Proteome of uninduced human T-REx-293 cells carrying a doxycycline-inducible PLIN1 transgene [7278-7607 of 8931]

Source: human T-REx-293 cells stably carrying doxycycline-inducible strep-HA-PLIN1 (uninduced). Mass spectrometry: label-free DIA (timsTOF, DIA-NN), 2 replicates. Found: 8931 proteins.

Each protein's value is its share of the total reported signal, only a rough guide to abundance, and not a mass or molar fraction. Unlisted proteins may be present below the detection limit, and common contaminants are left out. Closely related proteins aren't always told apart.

PHF20 [Q9BVI0]: 10 ppm; KBTBD2 [Q8IY47]: 10 ppm; KIAA0753 [Q2KHM9]: 10 ppm; KDELR3 [O43731]: 10 ppm; TSC22D1 [Q15714]: 10 ppm; POT1 [Q9NUX5]: 10 ppm; GFOD1 [Q9NXC2]: 10 ppm; MAP3K15/MAP3K5 [Q6ZN16]: 10 ppm; ATG12 [O94817]: 9.9 ppm; MDFIC [Q9P1T7]: 9.9 ppm; RABL2A/RABL2B [Q9UBK7]: 9.9 ppm; VCAN [P13611]: 9.9 ppm; MAPRE3 [Q9UPY8]: 9.9 ppm.
MED10 [Q9BTT4]: 9.9 ppm; NIPA2 [Q8N8Q9]: 9.9 ppm; ZFYVE9 [O95405]: 9.9 ppm; DVL3 [Q92997]: 9.9 ppm; MOCS1 [Q9NZB8]: 9.9 ppm; ZUP1 [Q96AP4]: 9.9 ppm; ABHD13 [Q7L211]: 9.9 ppm; SNX7 [Q9UNH6]: 9.9 ppm; RAB32 [Q13637]: 9.9 ppm; B3GNT2 [Q9NY97]: 9.9 ppm; REV3L [O60673]: 9.9 ppm; NELL2 [Q99435]: 9.9 ppm; OSBPL5 [Q9H0X9]: 9.9 ppm.
TLX1 [P31314]: 9.9 ppm; TMEM231 [Q9H6L2]: 9.9 ppm; MIIP [Q5JXC2]: 9.9 ppm; MAP3K6 [O95382]: 9.9 ppm; SLC37A3 [Q8NCC5]: 9.9 ppm; TTC8 [Q8TAM2]: 9.9 ppm; EIF4EBP1 [Q13541]: 9.9 ppm; PLEKHG2 [Q9H7P9]: 9.9 ppm; ZC3H3 [Q8IXZ2]: 9.9 ppm; BRK1 [Q8WUW1]: 9.8 ppm; PIP5K1C [O60331]: 9.8 ppm; ING1 [Q9UK53]: 9.8 ppm; PRRX1 [P54821]: 9.8 ppm.
C9orf72 [Q96LT7]: 9.8 ppm; NTAN1 [Q96AB6]: 9.8 ppm; CNRIP1 [Q96F85]: 9.8 ppm; BRWD3 [Q6RI45]: 9.8 ppm; BACE2 [Q9Y5Z0]: 9.8 ppm; CCNQ [Q8N1B3]: 9.8 ppm; COP1 [Q8NHY2]: 9.8 ppm; NR4A3 [Q92570]: 9.8 ppm, detected in 1 of 2; SPICE1 [Q8N0Z3]: 9.8 ppm; CPEB4 [Q17RY0]: 9.8 ppm; AP1S3 [Q96PC3]: 9.8 ppm; MTMR4 [Q9NYA4]: 9.8 ppm; CERCAM [Q5T4B2]: 9.8 ppm.
ZSCAN21 [Q9Y5A6]: 9.8 ppm; ZBTB44 [Q8NCP5]: 9.8 ppm; SLC39A11 [Q8N1S5]: 9.8 ppm; PLEKHA6 [Q9Y2H5]: 9.8 ppm; RIOK3 [O14730]: 9.8 ppm; ARHGAP23 [Q9P227]: 9.8 ppm; PLEKHG4 [Q58EX7]: 9.8 ppm; EML3 [Q32P44]: 9.8 ppm; MIER3 [Q7Z3K6]: 9.8 ppm; SERAC1 [Q96JX3]: 9.8 ppm; METTL26 [Q96S19]: 9.8 ppm; TMEM131L [A2VDJ0]: 9.8 ppm; ZHX1 [Q9UKY1]: 9.8 ppm.
TRIM49C [P0CI26]: 9.8 ppm; SNX19 [Q92543]: 9.7 ppm; MEX3D [Q86XN8]: 9.7 ppm; ABCC5 [O15440]: 9.7 ppm; TBL1X [O60907]: 9.7 ppm; HLA-DRB1 [P01911]: 9.7 ppm; HSF2 [Q03933]: 9.7 ppm; KLF16 [Q9BXK1]: 9.7 ppm; SAV1 [Q9H4B6]: 9.7 ppm; EPB41L1 [Q9H4G0]: 9.7 ppm; ALKBH7 [Q9BT30]: 9.7 ppm; USP30 [Q70CQ3]: 9.7 ppm; TICRR [Q7Z2Z1]: 9.7 ppm.
CLEC16A [Q2KHT3]: 9.7 ppm; APBA2 [Q99767]: 9.7 ppm; ROBO2 [Q9HCK4]: 9.7 ppm; BCL2L1 [Q07817]: 9.7 ppm; CA5B [Q9Y2D0]: 9.7 ppm; CD99L2 [Q8TCZ2]: 9.6 ppm; SERPINE2 [P07093]: 9.6 ppm; RUNDC1 [Q96C34]: 9.6 ppm; PANK1 [Q8TE04]: 9.6 ppm; BTBD10 [Q9BSF8]: 9.6 ppm; TP53I3 [Q53FA7]: 9.6 ppm; ATN1 [P54259]: 9.6 ppm; ACAD8 [Q9UKU7]: 9.6 ppm.
HABP4 [Q5JVS0]: 9.6 ppm; R3HCC1L [Q7Z5L2]: 9.6 ppm; FKBPL [Q9UIM3]: 9.6 ppm; CNBP [P62633]: 9.6 ppm; PTAR1 [Q7Z6K3]: 9.6 ppm; EVL [Q9UI08]: 9.6 ppm; SNX29 [Q8TEQ0]: 9.6 ppm; RETREG1 [Q9H6L5]: 9.6 ppm; ZMIZ2/ZMIZ1 [Q8NF64]: 9.6 ppm; ZFP1 [Q6P2D0]: 9.6 ppm; ZNF518B [Q9C0D4]: 9.6 ppm; NDST1 [P52848]: 9.5 ppm; SLC6A9 [P48067]: 9.5 ppm.
ZMAT5 [Q9UDW3]: 9.5 ppm; ZNF646 [O15015]: 9.5 ppm; IFT70A/IFT70B [Q86WT1]: 9.5 ppm; TRAF5 [O00463]: 9.5 ppm; C12orf57 [Q99622]: 9.5 ppm; ABITRAM [Q9NX38]: 9.5 ppm; LRRC42 [Q9Y546]: 9.5 ppm; ZNF226 [Q9NYT6]: 9.5 ppm; ZFP82 [Q8N141]: 9.5 ppm; NDFIP1 [Q9BT67]: 9.5 ppm; SMPDL3A [Q92484]: 9.5 ppm; PTGR1 [Q14914]: 9.5 ppm; PPP1R3E [Q9H7J1]: 9.5 ppm.
TTL [Q8NG68]: 9.5 ppm; EBF3 [Q9H4W6]: 9.5 ppm; MIS18BP1 [Q6P0N0]: 9.5 ppm; TBC1D20 [Q96BZ9]: 9.5 ppm; FAM221A [A4D161]: 9.5 ppm; NRP2 [O60462]: 9.5 ppm; NFIL3 [Q16649]: 9.5 ppm; AREL1 [O15033]: 9.5 ppm; CRTC2 [Q53ET0]: 9.5 ppm; IL18 [Q14116]: 9.5 ppm; CPM [P14384]: 9.5 ppm; CELSR1 [Q9NYQ6]: 9.5 ppm; ATF3 [P18847]: 9.5 ppm.
MAST2 [Q6P0Q8]: 9.5 ppm; ANTXR1 [Q9H6X2]: 9.5 ppm; IMPA2 [O14732]: 9.4 ppm; IFT46 [Q9NQC8]: 9.4 ppm; HID1 [Q8IV36]: 9.4 ppm; MAP3K1 [Q13233]: 9.4 ppm; PRKCB [P05771]: 9.4 ppm; CASZ1 [Q86V15]: 9.4 ppm; THAP4 [Q8WY91]: 9.4 ppm; MYO5B [Q9ULV0]: 9.4 ppm; TTC3 [P53804]: 9.4 ppm; B9D2 [Q9BPU9]: 9.4 ppm; RNASEL [Q05823]: 9.4 ppm.
MINDY4 [Q4G0A6]: 9.4 ppm; ZNF146 [Q15072]: 9.4 ppm; STOML1 [Q9UBI4]: 9.4 ppm; METTL25 [Q8N6Q8]: 9.4 ppm; IER3IP1 [Q9Y5U9]: 9.4 ppm; MFSD6 [Q6ZSS7]: 9.4 ppm; GID4 [Q8IVV7]: 9.4 ppm; HYCC2 [Q8IXS8]: 9.4 ppm; AMMECR1L [Q6DCA0]: 9.4 ppm; COX10 [Q12887]: 9.3 ppm; BRSK2 [Q8IWQ3]: 9.3 ppm; UQCRH [P07919]: 9.3 ppm; GRIK1 [P39086]: 9.3 ppm.
LRIG1 [Q96JA1]: 9.3 ppm; TMCO6 [Q96DC7]: 9.3 ppm; PPP1R13B [Q96KQ4]: 9.3 ppm; ELAC1 [Q9H777]: 9.3 ppm; MBTD1 [Q05BQ5]: 9.3 ppm; CYTH1 [Q15438]: 9.3 ppm; TTC31 [Q49AM3]: 9.3 ppm; DLX1 [P56177]: 9.3 ppm; DCUN1D3 [Q8IWE4]: 9.3 ppm; ABCG2 [Q9UNQ0]: 9.3 ppm; TBC1D22B [Q9NU19]: 9.3 ppm; GALC [P54803]: 9.3 ppm; CHST3 [Q7LGC8]: 9.3 ppm.
CLOCK [O15516]: 9.3 ppm; SYTL5 [Q8TDW5]: 9.3 ppm; WEE1 [P30291]: 9.3 ppm; MTBP [Q96DY7]: 9.3 ppm; GLCCI1 [Q86VQ1]: 9.2 ppm; ZFP90 [Q8TF47]: 9.2 ppm; HLA-E [P13747]: 9.2 ppm; UBE3D [Q7Z6J8]: 9.2 ppm; TERF1 [P54274]: 9.2 ppm; MEIS2 [O14770]: 9.2 ppm; LRP6 [O75581]: 9.2 ppm; ARSK [Q6UWY0]: 9.2 ppm; NFATC3 [Q12968]: 9.2 ppm.
NAPB [Q9H115]: 9.2 ppm; MTHFSD [Q2M296]: 9.2 ppm; CTDSP2 [O14595]: 9.2 ppm; TBCEL [Q5QJ74]: 9.2 ppm; DNAJC14 [Q6Y2X3]: 9.2 ppm; INTS6L/INTS6 [Q5JSJ4]: 9.2 ppm; ARHGAP42 [A6NI28]: 9.2 ppm; CASP8AP2 [Q9UKL3]: 9.2 ppm; MAN2B2 [Q9Y2E5]: 9.2 ppm; MPZL2 [O60487]: 9.2 ppm; BTBD9 [Q96Q07]: 9.2 ppm; TBX18 [O95935]: 9.2 ppm; CORO2A [Q92828]: 9.2 ppm.
WDR19 [Q8NEZ3]: 9.2 ppm; TPPP [O94811]: 9.2 ppm; CYBRD1 [Q53TN4]: 9.2 ppm; PSMB8 [P28062]: 9.2 ppm, detected in 1 of 2; FGFR1 [P11362]: 9.2 ppm; MECOM [Q03112]: 9.2 ppm; UXS1 [Q8NBZ7]: 9.2 ppm; ZBTB48 [P10074]: 9.2 ppm; ZNF829 [Q3KNS6]: 9.2 ppm; ZNF616 [Q08AN1]: 9.1 ppm; GMCL1 [Q96IK5]: 9.1 ppm; MZT2A [Q6P582]: 9.1 ppm; SETD1B [Q9UPS6]: 9.1 ppm.
HERPUD1 [Q15011]: 9.1 ppm; C18orf63 [Q68DL7]: 9.1 ppm; ASAP1 [Q9ULH1]: 9.1 ppm; NFIX [Q14938]: 9.1 ppm; STEAP1 [Q9UHE8]: 9.1 ppm; H1-6 [P22492]: 9.1 ppm; GCH1 [P30793]: 9.1 ppm; BDP1 [A6H8Y1]: 9.1 ppm; R3HDM1 [Q15032]: 9.1 ppm; ACSS2 [Q9NR19]: 9.1 ppm; TTC9 [Q92623]: 9.1 ppm; MBLAC1 [A4D2B0]: 9.1 ppm; USP6NL [Q92738]: 9.1 ppm.
SOWAHA [Q2M3V2]: 9.1 ppm; NFKBIB [Q15653]: 9.1 ppm; TRIM14 [Q14142]: 9 ppm; NAXD [Q8IW45]: 9 ppm; MED7 [O43513]: 9 ppm; ST6GALNAC3 [Q8NDV1]: 9 ppm; ULK1 [O75385]: 9 ppm; KIAA1549 [Q9HCM3]: 9 ppm; LIN52 [Q52LA3]: 9 ppm; CCDC92 [Q53HC0]: 9 ppm; ACOX3 [O15254]: 9 ppm; ILDR2 [Q71H61]: 9 ppm; RAD17 [O75943]: 9 ppm.
TAB3 [Q8N5C8]: 9 ppm; PHLPP2 [Q6ZVD8]: 9 ppm; ADCK1 [Q86TW2]: 9 ppm; TGFBRAP1 [Q8WUH2]: 9 ppm; MSLN [Q13421]: 9 ppm, detected in 1 of 2; TSHZ3 [Q63HK5]: 9 ppm; ZNF16 [P17020]: 9 ppm; TUBD1 [Q9UJT1]: 8.9 ppm; N4BP2 [Q86UW6]: 8.9 ppm; AFAP1 [Q8N556]: 8.9 ppm; PROSER3 [Q2NL68]: 8.9 ppm; NAA38 [Q9BRA0]: 8.9 ppm; PRR14L [Q5THK1]: 8.9 ppm.
SNAPC2 [Q13487]: 8.9 ppm; L1CAM [P32004]: 8.9 ppm; EDARADD [Q8WWZ3]: 8.9 ppm; IRAK4 [Q9NWZ3]: 8.9 ppm; C1orf50 [Q9BV19]: 8.9 ppm; BLZF1 [Q9H2G9]: 8.9 ppm; INO80E [Q8NBZ0]: 8.9 ppm; FBXL4 [Q9UKA2]: 8.9 ppm; ERN1 [O75460]: 8.9 ppm; MND1 [Q9BWT6]: 8.9 ppm; HS6ST2 [Q96MM7]: 8.8 ppm; RIMS4 [Q9H426]: 8.8 ppm; ZNF655 [Q8N720]: 8.8 ppm.
PTX3 [P26022]: 8.8 ppm; CCDC90B [Q9GZT6]: 8.8 ppm; FAT1 [Q14517]: 8.8 ppm; CBY1 [Q9Y3M2]: 8.8 ppm; APEX2 [Q9UBZ4]: 8.8 ppm; RAB43 [Q86YS6]: 8.8 ppm; PEAK1 [Q9H792]: 8.8 ppm; H1-5 [P16401]: 8.8 ppm, detected in 1 of 2; CACNB2 [Q08289]: 8.8 ppm; TEX30 [Q5JUR7]: 8.8 ppm; FOXJ2 [Q9P0K8]: 8.8 ppm; CCDC102A [Q96A19]: 8.8 ppm; TRAPPC14 [Q8WVR3]: 8.8 ppm.
ZRANB3 [Q5FWF4]: 8.8 ppm; ABCC10 [Q5T3U5]: 8.8 ppm; SPPL3 [Q8TCT6]: 8.8 ppm; NFATC4 [Q14934]: 8.8 ppm; KMT2C [Q8NEZ4]: 8.8 ppm; PABIR1 [Q96E09]: 8.8 ppm; BNIP3 [Q12983]: 8.8 ppm; ZBTB14 [O43829]: 8.8 ppm; QPCT [Q16769]: 8.8 ppm; DIXDC1 [Q155Q3]: 8.8 ppm; HOMEZ [Q8IX15]: 8.8 ppm; KRIT1 [O00522]: 8.8 ppm; TECPR2 [O15040]: 8.7 ppm.
TLCD3A [Q8TBR7]: 8.7 ppm; DTX3L [Q8TDB6]: 8.7 ppm; PTPRC [P08575]: 8.7 ppm, detected in 1 of 2; ADGRG6 [Q86SQ4]: 8.7 ppm; UNC5B [Q8IZJ1]: 8.7 ppm; PCNX3 [Q9H6A9]: 8.7 ppm; NID2 [Q14112]: 8.7 ppm; SLC35C1 [Q96A29]: 8.7 ppm; LARP6 [Q9BRS8]: 8.7 ppm; RFXAP [O00287]: 8.7 ppm; CLCN5 [P51795]: 8.7 ppm; PIK3C2B [O00750]: 8.7 ppm; ANOS1 [P23352]: 8.7 ppm.
FBLIM1 [Q8WUP2]: 8.7 ppm; PGPEP1 [Q9NXJ5]: 8.7 ppm; MAGI3 [Q5TCQ9]: 8.7 ppm; RUSC2 [Q8N2Y8]: 8.7 ppm; IFT80 [Q9P2H3]: 8.7 ppm; LIX1L [Q8IVB5]: 8.7 ppm; EFCAB5 [A4FU69]: 8.7 ppm; RBPMS2 [Q6ZRY4]: 8.7 ppm; VGLL4 [Q14135]: 8.7 ppm; TMSB4X [P62328]: 8.7 ppm; CEP44 [Q9C0F1]: 8.7 ppm; FBRSL1 [Q9HCM7]: 8.7 ppm; FAM118A [Q9NWS6]: 8.6 ppm.
DOLK [Q9UPQ8]: 8.6 ppm; RPL22L1 [Q6P5R6]: 8.6 ppm; ANKRD13B [Q86YJ7]: 8.6 ppm; APOBEC3D/APOBEC3B [Q96AK3]: 8.6 ppm; MFHAS1 [Q9Y4C4]: 8.6 ppm; DLX6 [P56179]: 8.6 ppm; PROSER1 [Q86XN7]: 8.6 ppm; ZSCAN26 [Q16670]: 8.6 ppm; DCLRE1A [Q6PJP8]: 8.6 ppm; PARP12 [Q9H0J9]: 8.6 ppm; PIK3AP1 [Q6ZUJ8]: 8.6 ppm; LRIG2 [O94898]: 8.6 ppm; DTWD1 [Q8N5C7]: 8.6 ppm.
PRMT9 [Q6P2P2]: 8.6 ppm; TANGO2 [Q6ICL3]: 8.6 ppm; CEP89 [Q96ST8]: 8.6 ppm; EBAG9 [O00559]: 8.6 ppm; GRAMD4 [Q6IC98]: 8.6 ppm.